== Small molecules in particulate matter from fermenting apple juice ==

Apple juice from several varieties was left to ferment with its natural microbial community for up to three months. Particulate matter, which includes microbial cells and solids, was sampled at a series of time points. It was extracted with ethanol and analysed by LC-MS/MS, and compounds were named by library matching of fragmentation spectra.

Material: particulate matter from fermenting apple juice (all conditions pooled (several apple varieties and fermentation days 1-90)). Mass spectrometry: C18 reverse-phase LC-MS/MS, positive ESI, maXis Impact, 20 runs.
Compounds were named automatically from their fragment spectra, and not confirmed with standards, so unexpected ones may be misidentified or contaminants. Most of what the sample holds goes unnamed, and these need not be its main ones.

Phenylalanine: identified in 17 of 20 runs; Tetrahydroharman-3-carboxylic acid: identified in 16 of 20 runs; Indolelactic acid: identified in 9 of 20 runs; Tyrosine: identified in 8 of 20 runs; Tyr-C8:0: identified in 7 of 20 runs; Kynurenic acid: identified in 6 of 20 runs; Riboflavin: identified in 6 of 20 runs; Tryptophan: identified in 5 of 20 runs; Phe-C8:0: identified in 4 of 20 runs; Pantothenic acid: identified in 3 of 20 runs.

Indolelactic acid and kynurenic acid are tryptophan breakdown products made by fermenting microbes such as lactic acid bacteria and yeasts. The N-octanoyl tyrosine and phenylalanine conjugates are N-acyl amino acids, a class produced by bacteria. Results are pooled across apple varieties and fermentation days, so they mix early and late stages of fermentation.